## Staphylococcus aureus cpfC Coproporphyrin III ferrochelatase

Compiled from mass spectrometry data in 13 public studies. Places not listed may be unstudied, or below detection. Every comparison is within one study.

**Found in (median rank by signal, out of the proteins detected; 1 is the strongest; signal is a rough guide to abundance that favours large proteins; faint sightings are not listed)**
- cultured cells	no. 440 of 1300 (13 studies, middle half 400 to 600)

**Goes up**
- Staphylococcus aureus NCTC 8325 cultures in exponential growth phase | 3.13 µM I16 vs DMSO, exponential phase | 1.6-fold (n=3)
- Staphylococcus aureus NCTC 8325 cultures in stationary growth phase | 3.13 µM I16 vs DMSO, stationary phase | 1.6-fold (n=3)